== MobA-like NTP transferase domain-containing protein (PA1090), Pseudomonas aeruginosa ==

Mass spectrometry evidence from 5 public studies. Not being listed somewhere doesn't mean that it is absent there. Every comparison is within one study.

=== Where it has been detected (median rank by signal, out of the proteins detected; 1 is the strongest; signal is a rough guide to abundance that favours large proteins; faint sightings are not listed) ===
  cultured cells | rank 1900 of 3800 (3 studies, 1800 to 2100)
  cultured cells (Pseudomonas aeruginosa with Pseudomonas phage phiKZ) | rank 1700 of 2700 (1 study)

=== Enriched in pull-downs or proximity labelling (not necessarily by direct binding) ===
  heme probe IW39 vs DMSO, cells grown in minimal medium [probe-labelled, biotin-enriched proteins from Pseudomonas aeruginosa PAO1 cells]: 2× (n=4)